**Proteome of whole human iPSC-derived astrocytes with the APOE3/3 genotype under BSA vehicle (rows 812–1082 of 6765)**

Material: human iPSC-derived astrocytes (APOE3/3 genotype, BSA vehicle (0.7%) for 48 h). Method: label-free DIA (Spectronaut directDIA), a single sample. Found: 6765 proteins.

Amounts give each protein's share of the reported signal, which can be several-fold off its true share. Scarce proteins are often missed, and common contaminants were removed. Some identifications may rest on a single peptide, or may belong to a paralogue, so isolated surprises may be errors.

| gene | protein name | share (ppm) |
| --- | --- | --- |
| NCSTN | Nicastrin | 180 |
| ACOX1 | Peroxisomal acyl-coenzyme A oxidase 1 | 180 |
| RCC1 | Regulator of chromosome condensation | 180 |
| HM13 | Signal peptide peptidase | 180 |
| SLC25A18 | Mitochondrial glutamate carrier 2 | 180 |
| DNAJC13 | DnaJ homolog subfamily C member 13 | 180 |
| ME2 | NAD-dependent malic enzyme, mitochondrial | 180 |
| VARS1 | Valine--tRNA ligase | 180 |
| KPNA6 | Importin subunit alpha-7 | 180 |
| RAB5C | Ras-related protein Rab-5C | 180 |
| HNRNPF | Heterogeneous nuclear ribonucleoprotein F | 180 |
| EIF4A3 | Eukaryotic initiation factor 4A-III | 180 |
| SUMF2 | Inactive C-alpha-formylglycine-generating enzyme 2 | 180 |
| SVEP1 | Sushi, von Willebrand factor type A, EGF and pentraxin domain-containing protein 1 | 180 |
| RER1 | Protein RER1 | 170 |
| CDC42 | Cell division control protein 42 homolog | 170 |
| PALS1 | Protein PALS1 | 170 |
| SART3 | Spliceosome associated factor 3, U4/U6 recycling protein | 170 |
| CRTAP | Cartilage-associated protein | 170 |
| SEPTIN11 | Septin-11 | 170 |
| HSD17B12 | Very-long-chain 3-oxoacyl-CoA reductase | 170 |
| SUCLG2 | Succinate--CoA ligase [GDP-forming] subunit beta, mitochondrial | 170 |
| EEF1G | Elongation factor 1-gamma | 170 |
| NCLN | BOS complex subunit NCLN | 170 |
| SLC2A1 | Solute carrier family 2, facilitated glucose transporter member 1 | 170 |
| IGF2BP3 | Insulin-like growth factor 2 mRNA-binding protein 3 | 170 |
| NAPG | Gamma-soluble NSF attachment protein | 170 |
| KRT18 | Keratin, type I cytoskeletal 18 | 170 |
| ILVBL | 2-hydroxyacyl-CoA lyase 2 | 170 |
| SERINC1 | Serine incorporator 1 | 170 |
| FSCN1 | Fascin | 170 |
| EIF3I | Eukaryotic translation initiation factor 3 subunit I | 170 |
| DNAJC3 | DnaJ homolog subfamily C member 3 | 170 |
| PSMB6 | Proteasome subunit beta type-6 | 170 |
| TNK1 | Non-receptor tyrosine-protein kinase TNK1 | 170 |
| CTBS | Di-N-acetylchitobiase | 170 |
| DARS1 | Aspartate--tRNA ligase, cytoplasmic | 170 |
| COX20 | Cytochrome c oxidase assembly protein COX20, mitochondrial | 170 |
| ATP6V1E1 | V-type proton ATPase subunit E 1 | 170 |
| RPS21 | Small ribosomal subunit protein eS21 | 170 |
| MRPL39 | Large ribosomal subunit protein mL39 | 170 |
| NRAS | GTPase NRas | 170 |
| ARPC2 | Actin-related protein 2/3 complex subunit 2 | 170 |
| ABHD12 | Lysophosphatidylserine lipase ABHD12 | 170 |
| FBL | rRNA 2'-O-methyltransferase fibrillarin | 170 |
| RTN4IP1 | NAD(P)H oxidoreductase RTN4IP1, mitochondrial | 170 |
| PDXK | Pyridoxal kinase | 170 |
| TMT1A | Thiol S-methyltransferase TMT1A | 170 |
| PPA2 | Inorganic pyrophosphatase 2, mitochondrial | 170 |
| TMED5 | Transmembrane emp24 domain-containing protein 5 | 170 |
| RPS29 | Small ribosomal subunit protein uS14 | 170 |
| POTEKP | Putative beta-actin-like protein 3 | 170 |
| TNS2 | Tensin-2 | 170 |
| LAMTOR3 | Ragulator complex protein LAMTOR3 | 170 |
| ACSL3 | Fatty acid CoA ligase Acsl3 | 170 |
| SPTLC1 | Serine palmitoyltransferase 1 | 170 |
| LRPAP1 | Alpha-2-macroglobulin receptor-associated protein | 170 |
| GLG1 | Golgi apparatus protein 1 | 170 |
| C8orf82 | UPF0598 protein C8orf82 | 170 |
| MRPL19 | Large ribosomal subunit protein bL19m | 170 |
| ATP5ME | ATP synthase F(0) complex subunit e, mitochondrial | 170 |
| ABCE1 | ATP-binding cassette sub-family E member 1 | 170 |
| DHX15 | ATP-dependent RNA helicase DHX15 | 170 |
| H2AZ1/H2AZ2 | Histone H2A.Z | 170 |
| CRYAB | Alpha-crystallin B chain | 170 |
| PLCH1 | 1-phosphatidylinositol 4,5-bisphosphate phosphodiesterase eta-1 | 170 |
| DHCR24 | Delta(24)-sterol reductase | 170 |
| SOS2 | Son of sevenless homolog 2 | 160 |
| MAGT1 | Dolichyl-diphosphooligosaccharide--protein glycosyltransferase subunit MAGT1 | 160 |
| ALDH1B1 | Aldehyde dehydrogenase X, mitochondrial | 160 |
| SFXN1 | Sideroflexin-1 | 160 |
| ARHGAP1 | Rho GTPase-activating protein 1 | 160 |
| PI4K2A | Phosphatidylinositol 4-kinase type 2-alpha | 160 |
| TOP1 | DNA topoisomerase 1 | 160 |
| ABHD10 | Palmitoyl-protein thioesterase ABHD10, mitochondrial | 160 |
| NIPSNAP3A | Protein NipSnap homolog 3A | 160 |
| ADAM10 | Disintegrin and metalloproteinase domain-containing protein 10 | 160 |
| KGD4 | Alpha-ketoglutarate dehydrogenase component 4 | 160 |
| IARS1 | Isoleucine--tRNA ligase, cytoplasmic | 160 |
| LMAN2L | VIP36-like protein | 160 |
| POFUT2 | GDP-fucose protein O-fucosyltransferase 2 | 160 |
| ATP6V0D1 | V-type proton ATPase subunit d 1 | 160 |
| IDH1 | Isocitrate dehydrogenase [NADP] cytoplasmic | 160 |
| SEPTIN9 | Septin-9 | 160 |
| RCN2 | Reticulocalbin-2 | 160 |
| COPA | Coatomer subunit alpha | 160 |
| RRP12 | RRP12-like protein | 160 |
| GORASP1 | Golgi reassembly-stacking protein 1 | 160 |
| ADAMTSL1 | ADAMTS-like protein 1 | 160 |
| TSFM | Elongation factor Ts, mitochondrial | 160 |
| TMEM126A | Transmembrane protein 126A | 160 |
| PTGES2 | Prostaglandin E synthase 2 | 160 |
| TM9SF2 | Transmembrane 9 superfamily member 2 | 160 |
| UGGT2 | UDP-glucose:glycoprotein glucosyltransferase 2 | 160 |
| MCTS1 | Malignant T-cell-amplified sequence 1 | 160 |
| ACP2 | Lysosomal acid phosphatase | 160 |
| GALNT2 | Polypeptide N-acetylgalactosaminyltransferase 2 | 160 |
| DNAJB4 | DnaJ homolog subfamily B member 4 | 160 |
| MAN2B2 | Epididymis-specific alpha-mannosidase | 160 |
| MTARC2 | Mitochondrial amidoxime reducing component 2 | 160 |
| GNAQ | Guanine nucleotide-binding protein G(q) subunit alpha | 160 |
| SAP18 | Histone deacetylase complex subunit SAP18 | 160 |
| DYNLL2 | Dynein light chain 2, cytoplasmic | 160 |
| MTM1 | Myotubularin | 160 |
| RHOT1 | Mitochondrial Rho GTPase 1 | 160 |
| PSMB3 | Proteasome subunit beta type-3 | 160 |
| NUB1 | NEDD8 ultimate buster 1 | 160 |
| PDIA5 | Protein disulfide-isomerase A5 | 160 |
| CERCAM | Inactive glycosyltransferase 25 family member 3 | 160 |
| ABCB4 | Phosphatidylcholine translocator ABCB4 | 160 |
| PMPCB | Mitochondrial-processing peptidase subunit beta | 160 |
| OBSCN | Obscurin | 160 |
| PLCD1 | 1-phosphatidylinositol 4,5-bisphosphate phosphodiesterase delta-1 | 160 |
| AKAP8L | A-kinase anchor protein 8-like | 160 |
| LOXL1 | Lysyl oxidase homolog 1 | 160 |
| CCT7 | T-complex protein 1 subunit eta | 160 |
| DDX1 | ATP-dependent RNA helicase DDX1 | 160 |
| NUP155 | Nuclear pore complex protein Nup155 | 160 |
| VKORC1L1 | Vitamin K epoxide reductase complex subunit 1-like protein 1 | 160 |
| SGPL1 | Sphingosine-1-phosphate lyase 1 | 160 |
| PPP2R1A | Serine/threonine-protein phosphatase 2A 65 kDa regulatory subunit A alpha isoform | 160 |
| DNAJA3 | DnaJ homolog subfamily A member 3, mitochondrial | 160 |
| NPC1 | NPC intracellular cholesterol transporter 1 | 160 |
| OPA1 | Dynamin-like GTPase OPA1, mitochondrial | 150 |
| RTL1 | Retrotransposon-like protein 1 | 150 |
| UFL1 | E3 UFM1-protein ligase 1 | 150 |
| HTRA2 | Serine protease HTRA2, mitochondrial | 150 |
| MEST | Mesoderm-specific transcript homolog protein | 150 |
| SRRT | Serrate RNA effector molecule homolog | 150 |
| GNA13 | Guanine nucleotide-binding protein subunit alpha-13 | 150 |
| GSR | Glutathione reductase, mitochondrial | 150 |
| PIGS | GPI-anchor transamidase component PIGS | 150 |
| CPT1A | Carnitine O-palmitoyltransferase 1, liver isoform | 150 |
| SRM | Spermidine synthase | 150 |
| TIMP1 | Metalloproteinase inhibitor 1 | 150 |
| FXR1 | RNA-binding protein FXR1 | 150 |
| ALDH3A2 | Aldehyde dehydrogenase family 3 member A2 | 150 |
| LARP6 | La-related protein 6 | 150 |
| ATP6AP1 | V-type proton ATPase subunit S1 | 150 |
| DOCK11 | Dedicator of cytokinesis protein 11 | 150 |
| MYEF2 | Myelin expression factor 2 | 150 |
| SHMT2 | Serine hydroxymethyltransferase, mitochondrial | 150 |
| PSMB1 | Proteasome subunit beta type-1 | 150 |
| MFSD10 | Major facilitator superfamily domain-containing protein 10 | 150 |
| MRPL41 | Large ribosomal subunit protein mL41 | 150 |
| MMUT | Methylmalonyl-CoA mutase, mitochondrial | 150 |
| SF3A1 | Splicing factor 3A subunit 1 | 150 |
| ACAD9 | Complex I assembly factor ACAD9, mitochondrial | 150 |
| AFG3L2 | Mitochondrial inner membrane m-AAA protease component AFG3L2 | 150 |
| PALLD | Palladin | 150 |
| RNPS1 | RNA-binding protein with serine-rich domain 1 | 150 |
| HIBCH | 3-hydroxyisobutyryl-CoA hydrolase, mitochondrial | 150 |
| SYNM | Synemin | 150 |
| TMED2 | Transmembrane emp24 domain-containing protein 2 | 150 |
| HEATR5B | HEAT repeat-containing protein 5B | 150 |
| PSMB7 | Proteasome subunit beta type-7 | 150 |
| LGALS3 | Galectin-3 | 150 |
| FDFT1 | Squalene synthase | 150 |
| MRPL54 | Large ribosomal subunit protein mL54 | 150 |
| RPL21 | Large ribosomal subunit protein eL21 | 150 |
| DST | Dystonin | 150 |
| ADAR | Double-stranded RNA-specific adenosine deaminase | 150 |
| PPIL3 | Peptidyl-prolyl cis-trans isomerase-like 3 | 150 |
| ARL6IP6 | ADP-ribosylation factor-like protein 6-interacting protein 6 | 150 |
| MBOAT7 | Membrane-bound acylglycerophosphatidylinositol O-acyltransferase MBOAT7 | 150 |
| ITGAV | Integrin alpha-V | 150 |
| PPA1 | Inorganic pyrophosphatase | 150 |
| HSD17B11 | Estradiol 17-beta-dehydrogenase 11 | 150 |
| CNPY3 | Protein canopy homolog 3 | 150 |
| CILP | Cartilage intermediate layer protein 1 | 150 |
| PLAT | Tissue-type plasminogen activator | 150 |
| PTPN1 | Tyrosine-protein phosphatase non-receptor type 1 | 150 |
| NQO1 | NAD(P)H dehydrogenase [quinone] 1 | 150 |
| PPL | Periplakin | 150 |
| MTDH | Protein LYRIC | 150 |
| PABPC4 | Polyadenylate-binding protein 4 | 150 |
| TMX1 | Thioredoxin-related transmembrane protein 1 | 150 |
| PIEZO1 | Piezo-type mechanosensitive ion channel component 1 | 140 |
| UBE2L3 | Ubiquitin-conjugating enzyme E2 L3 | 140 |
| RPL36A | Large ribosomal subunit protein eL42 | 140 |
| FAT1 | Protocadherin Fat 1 | 140 |
| B3GAT3 | Galactosylgalactosylxylosylprotein 3-beta-glucuronosyltransferase 3 | 140 |
| CORO1B | Coronin-1B | 140 |
| TAGLN2 | Transgelin-2 | 140 |
| GSDMA | Gasdermin-A | 140 |
| SLIRP | SRA stem-loop-interacting RNA-binding protein, mitochondrial | 140 |
| TOMM20 | Mitochondrial import receptor subunit TOM20 homolog | 140 |
| LEO1 | RNA polymerase-associated protein LEO1 | 140 |
| SON | Protein SON | 140 |
| UQCR10 | Cytochrome b-c1 complex subunit 9 | 140 |
| HNRNPH2 | Heterogeneous nuclear ribonucleoprotein H2 | 140 |
| NIPSNAP1 | Protein NipSnap homolog 1 | 140 |
| P3H4 | Endoplasmic reticulum protein SC65 | 140 |
| GNAI3 | Guanine nucleotide-binding protein G(i) subunit alpha-3 | 140 |
| MCU | Calcium uniporter protein, mitochondrial | 140 |
| TRAM1 | Translocating chain-associated membrane protein 1 | 140 |
| FAHD2A | Oxaloacetate tautomerase FAHD2A, mitochondrial | 140 |
| RUVBL1 | RuvB-like 1 | 140 |
| CNNM2 | Metal transporter CNNM2 | 140 |
| RBBP4 | Histone-binding protein RBBP4 | 140 |
| GUK1 | Guanylate kinase | 140 |
| SELENBP1 | Methanethiol oxidase | 140 |
| CCT4 | T-complex protein 1 subunit delta | 140 |
| QARS1 | Glutamine--tRNA ligase | 140 |
| MRPL22 | Large ribosomal subunit protein uL22m | 140 |
| SCP2 | Sterol carrier protein 2 | 140 |
| SERPINF1 | Pigment epithelium-derived factor | 140 |
| SSB | Lupus La protein | 140 |
| TXNDC12 | Thioredoxin domain-containing protein 12 | 140 |
| DCXR | L-xylulose reductase | 140 |
| LAMB2 | Laminin subunit beta-2 | 140 |
| BAG2 | BAG family molecular chaperone regulator 2 | 140 |
| RAB27B | Ras-related protein Rab-27B | 140 |
| SOD1 | Superoxide dismutase [Cu-Zn] | 140 |
| KHDRBS1 | KH domain-containing, RNA-binding, signal transduction-associated protein 1 | 140 |
| TARDBP | TAR DNA-binding protein 43 | 140 |
| MANF | Mesencephalic astrocyte-derived neurotrophic factor | 140 |
| ATP11A | Phospholipid-transporting ATPase IH | 140 |
| ACTR1A | Alpha-centractin | 140 |
| NEU1 | Sialidase-1 | 140 |
| MRPL13 | Large ribosomal subunit protein uL13m | 140 |
| SUCLA2 | Succinate--CoA ligase [ADP-forming] subunit beta, mitochondrial | 140 |
| ARMC10 | Armadillo repeat-containing protein 10 | 140 |
| RPF2 | Ribosome production factor 2 homolog | 140 |
| CPD | Carboxypeptidase D | 140 |
| CNN2 | Calponin-2 | 140 |
| POMGNT2 | Protein O-linked-mannose beta-1,4-N-acetylglucosaminyltransferase 2 | 140 |
| PSME1 | Proteasome activator complex subunit 1 | 140 |
| NDUFA4 | Cytochrome c oxidase subunit NDUFA4 | 140 |
| MYO1H | Unconventional myosin-Ih | 140 |
| RPLP1 | Large ribosomal subunit protein P1 | 140 |
| PCCB | Propionyl-CoA carboxylase beta chain, mitochondrial | 140 |
| EEF1D | Elongation factor 1-delta | 140 |
| RSL1D1 | Ribosomal L1 domain-containing protein 1 | 140 |
| IGF2BP2 | Insulin-like growth factor 2 mRNA-binding protein 2 | 140 |
| ADAM9 | Disintegrin and metalloproteinase domain-containing protein 9 | 140 |
| ITGA6 | Integrin alpha-6 | 140 |
| COL1A1 | Collagen alpha-1(I) chain | 140 |
| ACTR2 | Actin-related protein 2 | 140 |
| TMCO1 | Calcium load-activated calcium channel | 140 |
| AGPS | Alkyldihydroxyacetonephosphate synthase, peroxisomal | 140 |
| SEPTIN7 | Septin-7 | 140 |
| PABPN1 | Polyadenylate-binding protein 2 | 140 |
| RMDN3 | Regulator of microtubule dynamics protein 3 | 130 |
| GFM1 | Elongation factor G, mitochondrial | 130 |
| ALPK2 | Alpha-protein kinase 2 | 130 |
| DNAJC10 | DnaJ homolog subfamily C member 10 | 130 |
| GSTK1 | Glutathione S-transferase kappa 1 | 130 |
| RABL3 | Rab-like protein 3 | 130 |
| NDUFA12 | NADH dehydrogenase [ubiquinone] 1 alpha subcomplex subunit 12 | 130 |
| TMED4 | Transmembrane emp24 domain-containing protein 4 | 130 |
| ARCN1 | Coatomer subunit delta | 130 |
| PSMD6 | 26S proteasome non-ATPase regulatory subunit 6 | 130 |
| ZNF425 | Zinc finger protein 425 | 130 |
| SGSH | N-sulphoglucosamine sulphohydrolase | 130 |
| PDP1 | [Pyruvate dehydrogenase [acetyl-transferring]]-phosphatase 1, mitochondrial | 130 |
| MRPS28 | Small ribosomal subunit protein bS1m | 130 |
| SLC27A1 | Long-chain fatty acid transport protein 1 | 130 |
| SF3B6 | Splicing factor 3B subunit 6 | 130 |
| GDE1 | Glycerophosphodiester phosphodiesterase 1 | 130 |
| CCAR2 | Cell cycle and apoptosis regulator protein 2 | 130 |
| EOGT | EGF domain-specific O-linked N-acetylglucosamine transferase | 130 |
| APBA1 | Amyloid-beta A4 precursor protein-binding family A member 1 | 130 |
| DSG2 | Desmoglein-2 | 130 |
| SF1 | Splicing factor 1 | 130 |
| PRPF19 | Pre-mRNA-processing factor 19 | 130 |
| RNH1 | Ribonuclease inhibitor | 130 |
| FBLN1 | Fibulin-1 | 130 |
| GPI | Glucose-6-phosphate isomerase | 130 |
| IDH3A | Isocitrate dehydrogenase [NAD] subunit alpha, mitochondrial | 130 |
| LPCAT1 | Lysophosphatidylcholine acyltransferase 1 | 130 |